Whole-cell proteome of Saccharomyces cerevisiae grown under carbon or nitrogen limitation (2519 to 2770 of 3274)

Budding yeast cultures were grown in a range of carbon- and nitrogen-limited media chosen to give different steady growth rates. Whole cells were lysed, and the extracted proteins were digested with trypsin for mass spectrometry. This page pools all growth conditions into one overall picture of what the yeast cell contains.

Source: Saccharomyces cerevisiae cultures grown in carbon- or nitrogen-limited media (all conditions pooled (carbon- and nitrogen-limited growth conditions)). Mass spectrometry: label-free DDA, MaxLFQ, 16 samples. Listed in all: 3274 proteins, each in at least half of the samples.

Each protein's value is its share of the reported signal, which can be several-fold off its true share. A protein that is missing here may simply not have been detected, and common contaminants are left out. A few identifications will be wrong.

rank	gene name	accession	abundance (ppm)	seen in
2519	DSC3	Q12015	16	15/16
2520	CCL1	P37366	16	11/16
2521	PTR2	P32901	16	12/16
2522	ELF1	P36053	16	11/16
2523	PEX17	P40155	16	13/16
2524	MHF1	Q3E835	16	14/16
2525	LTO1	P53846	16	11/16
2526	TRZ1	P36159	16	15/16
2527	SLF1	Q12034	16	16/16
2528	IML2	P47031	16	16/16
2529	SPC98	P53540	16	14/16
2530	GAL11	P19659	16	14/16
2531	ESBP6	P53918	16	13/16
2532	MYO3	P36006	16	16/16
2533	NST1	P53935	16	14/16
2534	OSH6	Q02201	16	12/16
2535	MRP13	P12686	16	13/16
2536	RTP1	Q12751	16	14/16
2537	TRL1	P09880	16	16/16
2538	GTS1	P40956	16	16/16
2539	ASK1	P35734	16	15/16
2540	PSP1	P50896	16	13/16
2541	HAP5	Q02516	16	13/16
2542	AFG3	P39925	16	11/16
2543	PSF2	P40359	16	12/16
2544	MRPL25	P23369	16	11/16
2545	ARP8	Q12386	16	16/16
2546	ASM4	Q05166	16	12/16
2547	YHR202W	P38887	16	12/16
2548	RRP14	P36080	16	13/16
2549	DIB1	Q06819	16	14/16
2550	DID4	P36108	16	12/16
2551	NAT5	Q08689	16	15/16
2552	YFH7	P43591	16	15/16
2553	RPC31	P17890	16	16/16
2554	UBP10	P53874	16	15/16
2555	TMN3	P40071	16	16/16
2556	MSN2	P33748	16	13/16
2557	NOC4	Q06512	16	14/16
2558	LOC1	P43586	16	13/16
2559	TYW3	P53177	16	16/16
2560	DSF2	P38213	15	9/16
2561	CLA4	P48562	15	14/16
2562	SEC39	Q12745	15	12/16
2563	YOR304C-A	O14468	15	11/16
2564	SDH8	P38345	15	12/16
2565	HSF1	P10961	15	14/16
2566	UTP14	Q04500	15	15/16
2567	COQ2	P32378	15	12/16
2568	MGM1	P32266	15	15/16
2569	HEM14	P40012	15	12/16
2570	ATP16	Q12165	15	10/16
2571	RMD1	Q03441	15	14/16
2572	RKM1	Q08961	15	16/16
2573	MRPL27	P36526	15	11/16
2574	SKN7	P38889	15	15/16
2575	TRS23	Q03784	15	15/16
2576	QRI7	P43122	15	15/16
2577	NBA1	Q08229	15	14/16
2578	NUP116	Q02630	15	14/16
2579	RCY1	P39531	15	14/16
2580	TPO5	P36029	15	13/16
2581	SNF6	P18888	15	13/16
2582	PEX1	P24004	15	15/16
2583	MHP1	P43638	15	15/16
2584	YPK9	Q12697	15	14/16
2585	CST6	P40535	15	15/16
2586	OCA2	P53949	15	12/16
2587	SFB2	P53953	15	16/16
2588	PBN1	P25580	15	16/16
2589	RAD52	P06778	15	10/16
2590	TMA23	Q03525	15	11/16
2591	AUR1	P36107	15	11/16
2592	MTW1	P39731	15	14/16
2593	DBP7	P36120	15	13/16
2594	CFT2	Q12102	15	10/16
2595	YAK1	P14680	15	16/16
2596	TOP1	P04786	15	14/16
2597	MRPS12	P53732	15	14/16
2598	RTK1	Q12100	15	10/16
2599	NCR1	Q12200	15	15/16
2600	GDH3	P39708	15	11/16
2601	KSS1	P14681	15	13/16
2602	YDR061W	Q12298	15	14/16
2603	BIG1	P38813	15	14/16
2604	RCR1	P38212	15	13/16
2605	SKG3	Q06315	14	15/16
2606	CNS1	P33313	14	15/16
2607	ATG16	Q03818	14	8/16
2608	OST6	Q03723	14	12/16
2609	STB3	Q12427	14	9/16
2610	AVT3	P36062	14	12/16
2611	MSC2	Q03455	14	16/16
2612	RTT103	Q05543	14	14/16
2613	OPT1	P40897	14	9/16
2614	SEC6	P32844	14	15/16
2615	SEC1	P30619	14	16/16
2616	TMA64	Q04600	14	11/16
2617	SYG1	P40528	14	14/16
2618	TFB2	Q02939	14	13/16
2619	TRS120	Q04183	14	15/16
2620	YGL114W	P53134	14	13/16
2621	PSF1	Q12488	14	13/16
2622	YPL247C	Q12523	14	15/16
2623	RHO4	Q00246	14	15/16
2624	MAF1	P41910	14	15/16
2625	HIF1	Q12373	14	13/16
2626	CPR8	P53728	14	13/16
2627	TSL1	P38427	14	13/16
2628	ALG6	Q12001	14	11/16
2629	ALG13	P53178	14	14/16
2630	BZZ1	P38822	14	16/16
2631	GGA1	Q06336	14	14/16
2632	PPM1	Q04081	14	15/16
2633	VID30	P53076	14	16/16
2634	UTR1	P21373	14	15/16
2635	UMP1	P38293	14	16/16
2636	MRS4	P23500	14	13/16
2637	SAF1	P38352	14	16/16
2638	SEN1	Q00416	14	13/16
2639	TUL1	P36096	14	13/16
2640	CSG2	P35206	14	13/16
2641	MRPS9	P38120	14	13/16
2642	PTP1	P25044	14	14/16
2643	STE13	P33894	14	16/16
2644	RBA50	Q04418	14	14/16
2645	TNA1	P53322	14	14/16
2646	STR3	P53101	14	13/16
2647	TUB4	P53378	14	12/16
2648	RTT101	P47050	14	15/16
2649	IPT1	P38954	14	13/16
2650	MRPL32	P25348	14	9/16
2651	UBX2	Q04228	14	14/16
2652	LDB19	Q12502	14	15/16
2653	LSO2	Q3E772	14	10/16
2654	YGL140C	P53120	14	14/16
2655	TRR2	P38816	14	14/16
2656	PAP2	P53632	14	12/16
2657	APS2	Q00381	14	11/16
2658	MNT3	P40549	14	13/16
2659	GAA1	P39012	14	11/16
2660	FMC1	P40491	14	8/16
2661	SEC8	P32855	14	9/16
2662	PUT4	P15380	14	14/16
2663	PDC5	P16467	14	11/16
2664	SDO1	Q07953	14	12/16
2665	NAT3	Q06504	14	13/16
2666	NIT2	P47016	14	16/16
2667	VPS53	P47061	14	14/16
2668	TFB1	P32776	14	14/16
2669	TPK2	P06245	14	14/16
2670	GDE1	Q02979	14	16/16
2671	IVY1	Q04934	14	13/16
2672	YCS4	Q06156	14	14/16
2673	SWI1	P09547	14	16/16
2674	PTK2	P47116	14	13/16
2675	EMA19	Q12155	14	10/16
2676	GTR1	Q00582	14	11/16
2677	PCL6	P40038	14	15/16
2678	YJL049W	P47048	14	15/16
2679	BIK1	P11709	14	13/16
2680	MHT1	Q12525	14	13/16
2681	YDL157C	Q12082	14	12/16
2682	JSN1	P47135	14	15/16
2683	TCO89	Q08921	14	12/16
2684	SLY41	P22215	13	10/16
2685	FZO1	P38297	13	13/16
2686	VBA1	Q04301	13	13/16
2687	RRI2	Q12348	13	8/16
2688	MOT3	P54785	13	12/16
2689	TGL3	P40308	13	14/16
2690	PEA2	P40091	13	14/16
2691	YEH2	Q07950	13	14/16
2692	DIG1	Q03063	13	16/16
2693	EAF3	Q12432	13	14/16
2694	ALR1	Q08269	13	16/16
2695	VMA22	P38784	13	11/16
2696	MIG1	P27705	13	12/16
2697	ECM1	P39715	13	14/16
2698	GLE1	Q12315	13	11/16
2699	NOP8	Q08287	13	16/16
2700	BCS1	P32839	13	14/16
2701	MHR1	Q06630	13	12/16
2702	TFC7	Q12415	13	14/16
2703	UIP3	P39547	13	12/16
2704	SCW11	P53189	13	14/16
2705	MCH4	Q08268	13	10/16
2706	TFG2	P41896	13	12/16
2707	SLX9	P53251	13	12/16
2708	IPI1	P38803	13	13/16
2709	VPS54	Q12071	13	16/16
2710	LAM6	Q08001	13	15/16
2711	CDD1	Q06549	13	11/16
2712	FMP25	Q08023	13	16/16
2713	TRM10	Q12400	13	11/16
2714	SPC25	P40014	13	13/16
2715	VPS17	P32913	13	14/16
2716	TPK3	P05986	13	13/16
2717	YND1	P40009	13	14/16
2718	NUP157	P40064	13	14/16
2719	CFT1	Q06632	13	13/16
2720	YNR048W	P53740	13	14/16
2721	VPS51	P36116	13	12/16
2722	INP54	Q08227	13	14/16
2723	YSC83	P32792	13	12/16
2724	RAD3	P06839	13	14/16
2725	YPS7	Q06325	13	11/16
2726	RIC1	P40395	13	16/16
2727	TRM7	P38238	13	12/16
2728	HSH155	P49955	13	13/16
2729	PGA1	P53896	13	9/16
2730	YHR127W	P38833	13	11/16
2731	VPH2	P32341	13	15/16
2732	BOI2	P39969	13	13/16
2733	IMG2	P25642	13	14/16
2734	YEH1	Q07804	13	9/16
2735	PBS2	P08018	13	14/16
2736	LSM7	P53905	13	8/16
2737	TAF4	P50105	13	11/16
2738	MRPL38	P35996	13	13/16
2739	RIB2	Q12362	13	12/16
2740	CDC16	P09798	12	14/16
2741	IST1	P53843	12	12/16
2742	OXR1	Q08952	12	12/16
2743	UBC9	P50623	12	10/16
2744	HSL7	P38274	12	12/16
2745	YLR225C	Q05948	12	14/16
2746	SOK2	P53438	12	15/16
2747	PDR1	P12383	12	15/16
2748	PGC1	Q08959	12	11/16
2749	FUN30	P31380	12	13/16
2750	FAL1	Q12099	12	13/16
2751	DUG3	P53871	12	12/16
2752	FPS1	P23900	12	13/16
2753	KTD1	P39548	12	12/16
2754	MOT1	P32333	12	14/16
2755	BUD23	P25627	12	12/16
2756	OST5	Q92316	12	8/16
2757	GEM1	P39722	12	16/16
2758	YDL057W	Q07379	12	12/16
2759	MCD1	Q12158	12	12/16
2760	ECM21	P38167	12	16/16
2761	SEC2	P17065	12	16/16
2762	PEX6	P33760	12	13/16
2763	KIN1	P13185	12	14/16
2764	PDR12	Q02785	12	11/16
2765	RSM28	Q03430	12	15/16
2766	YMR209C	Q03648	12	10/16
2767	TAF3	Q12297	12	13/16
2768	LDO45	P40218	12	11/16
2769	RAI1	P53063	12	13/16
2770	SKY1	Q03656	12	14/16